Transcription factor 7-like 1 (TCF7L1), Homo sapiens

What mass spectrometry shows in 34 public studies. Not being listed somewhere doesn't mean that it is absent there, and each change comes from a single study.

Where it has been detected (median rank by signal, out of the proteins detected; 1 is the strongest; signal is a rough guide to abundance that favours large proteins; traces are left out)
stem cell-derived cerebral organoids [#2300 of 5600 (1 study)]
induced pluripotent stem cells [#3600 of 7900 (11 studies, middle half 3400 to 3800)]
iPSC-derived cardiomyocyte differentiation culture [#2700 of 4400 (1 study)]
hESC-derived organoids [#4000 of 7200 (1 study)]
embryonic stem cells [#4200 of 7200 (5 studies, 3400 to 5500)]
embryoid bodies [#4900 of 9500 (1 study)]
pluripotent stem cells [#3900 of 5600 (1 study)]
MDA-MB-468 cells [#4300 of 6700 (1 study)]
iPSC-derived cardiomyocytes [#5600 of 11000 (1 study)]
neural stem cells [#5000 of 8400 (2 studies, 4300 to 5700)]
D283 Med cells [#6100 of 9600 (1 study)]
HCT116 cells [#7100 of 11000 (1 study)]
SK-MEL-28 cells [#7200 of 11000 (1 study)]

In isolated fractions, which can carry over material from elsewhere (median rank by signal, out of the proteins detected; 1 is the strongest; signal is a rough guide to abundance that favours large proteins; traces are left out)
THP-1 cells, culture medium [#170 of 2000 (1 study)]

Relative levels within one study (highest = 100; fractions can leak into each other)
HCC1187 cells 100, HCC1569 cells 62, SK-BR-3 cells 34, HCC1954 cells 25, down to HCC70 cells 18
CAL-51 cells 100, MDA-MB-157 cells 62, HCC1143 cells 52, T47D cells 44, down to MCF7 cells 27
embryonic stem cells 100, embryoid bodies 48, foreskin fibroblasts 35
fractions of neural stem cells: nucleus 100, whole 30, cytosol 14

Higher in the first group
human HFFF-TERT fibroblasts | MG132 (from 2 h after infection) vs no MG132, in vaccinia virus infection at 12 h | 1.9× (n=3)
human induced pluripotent stem cells 201B7 vs human dermal fibroblasts HDF1388 in culture | iPSC 201B7 vs parental dermal fibroblasts | quantified only in iPSC (n=3)
human induced pluripotent stem cells differentiated into keratinocytes in culture | passage 0 vs day 17 of differentiation | 2× (n=5)

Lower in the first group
10-week cortical organoids differentiated from human induced pluripotent stem cells vs human induced pluripotent stem cells (UCLiOO017-A-1 line) | cortical organoids (IDMA medium) vs undifferentiated iPSCs | quantified only in iPSC (n=3)
embryoid bodies differentiated from human H9 embryonic stem cells vs human H9 embryonic stem cells | embryoid body differentiation vs undifferentiated stem cells | 2× (n=3)
embryoid bodies differentiated from human HS980 embryonic stem cells vs human HS980 embryonic stem cells | embryoid body differentiation vs undifferentiated stem cells | 1.7× (n=3)
human HFFF-TERT fibroblasts | vaccinia virus 12 h vs 18 h mock | 1.7× (n=3)
human HFFF-TERT fibroblasts | vaccinia virus 18 h vs 18 h mock | 1.8× (n=3)
induced hepatocytes differentiated from human iPSCs in culture vs human induced pluripotent stem cells | induced hepatocytes vs iPSCs, both control | quantified only in iPSC control (n=5)
human hiPSC-derived Ngn2-induced neurons vs human hiPSCs | Ngn2-induced neurons (18 days) vs hiPSCs | 7.1× (n=2)
H9 human embryonic stem cells differentiating into induced neurons by NGN2 induction | day 1 vs day 0 of neuronal differentiation | 2× (n=2)
H9 human embryonic stem cells differentiating into induced neurons by NGN2 induction | day 2 vs day 0 of neuronal differentiation | 2.3× (n=2)
H9 human embryonic stem cells differentiating into induced neurons by NGN2 induction | day 4 vs day 0 of neuronal differentiation | 2.8× (n=2)
H9 human embryonic stem cells differentiating into induced neurons by NGN2 induction | day 6 vs day 0 of neuronal differentiation | 3.1× (n=2); this study has 3 more such comparisons
human iPSC-derived cells carrying doxycycline-inducible NGN2, cultured feeder-free | day 7 of neuronal induction vs undifferentiated iPSCs | quantified only in iPSC (n=3)
human induced pluripotent stem cells differentiated into keratinocytes in culture | day 17 of differentiation vs day 0 | 2.5× (n=5)
human KOLF2.1J iPSCs differentiated into neurons in culture | day 3 of neuronal differentiation vs undifferentiated iPSCs | 1.9× (n=5)
human KOLF2.1J iPSCs differentiated into neurons in culture | day 7 of neuronal differentiation vs undifferentiated iPSCs | 19× (n=5)
human KOLF2.1J iPSCs differentiated into neurons in culture | day 10 of neuronal differentiation vs undifferentiated iPSCs | 3× (n=5)
human KOLF2.1J iPSCs differentiated into neurons in culture | day 14 of neuronal differentiation vs undifferentiated iPSCs | 3× (n=5); this study has 2 more such comparisons
human NGN3-inducible iPSC-derived neurons (NGN3m line) differentiated in culture | day 1 vs day 0 of doxycycline-induced NGN3 differentiation | 1.7× (n=3)
human NGN3-inducible iPSC-derived neurons (NGN3m line) differentiated in culture | day 5 vs day 0 of doxycycline-induced NGN3 differentiation | quantified only in Day 0 (n=3)
human NGN3-inducible iPSC-derived neurons (NGN3m line) differentiated in culture | day 5 vs day 3 of doxycycline-induced NGN3 differentiation | quantified only in Day 3 (n=3)
human Ff-I01 iPSCs differentiated into hepatocyte-like cells in 2D culture | day 11 of differentiation vs day 0 iPSCs | 3.3× (n=3)
human Ff-I01 iPSCs differentiated into hepatocyte-like cells in 2D culture | day 13 of differentiation vs day 0 iPSCs | 6.7× (n=3)
human Ff-I01 iPSCs differentiated into hepatocyte-like cells in 2D culture | day 17 of differentiation vs day 0 iPSCs | 22× (n=2)
human Ff-I01 iPSCs differentiated into hepatocyte-like cells in 2D culture | day 21 of differentiation vs day 0 iPSCs | 11× (n=3)
culture supernatant of human THP-1 cells | TNF plus cycloheximide (24 h) vs before treatment | 1.9× (n=4)

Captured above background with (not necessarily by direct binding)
streptavidin pull-downs of biotinylated proteins from human HEK293T cells expressing miniTurbo fusions | MAFG miniTurbo pull-down (DMSO) vs NLS-miniTurbo control | quantified only in MAFG DMSO (n=2)

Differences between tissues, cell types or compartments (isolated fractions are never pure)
Homo sapiens | foreskin fibroblasts vs H9 embryonic stem cells | 2.8× lower (n=3)
human neural stem cells | nucleus vs whole cell input | 3.1× higher (n=4)
human neural stem cells | nucleus vs cytosol | 6.1× higher (n=4)

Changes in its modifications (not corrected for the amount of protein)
S169 phosphorylation (Q9HCS4): human pluripotent stem cells differentiating into cerebral organoids | 4 days vs 0 min of differentiation | 1.6× lower (n=4)
S323 phosphorylation (Q9HCS4): human ML-1 cells | 10% serum (10 min) vs untreated | 6.7× higher (n=4)
S325 phosphorylation (Q9HCS4): human pluripotent stem cells differentiating into cerebral organoids | 4 days vs 0 min of differentiation | 1.4× lower (n=4)